**Xenopus tropicalis hsdl2 (Hydroxysteroid dehydrogenase-like protein 2) [Q66KC4]**

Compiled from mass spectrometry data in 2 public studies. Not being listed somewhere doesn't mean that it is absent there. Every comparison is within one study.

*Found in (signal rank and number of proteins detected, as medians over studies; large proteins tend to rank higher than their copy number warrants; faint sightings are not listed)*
- embryo	rank 300 of 1900 (1 study)
- toe tip	rank 780 of 2300 (1 study)
- toe tip with claw	rank 1000 of 2100 (1 study)
- back skin	rank 1200 of 2100 (1 study)

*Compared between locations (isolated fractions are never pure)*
- Xenopus tropicalis | clawless outer toe tips vs back skin | 2.2-fold higher (n=3)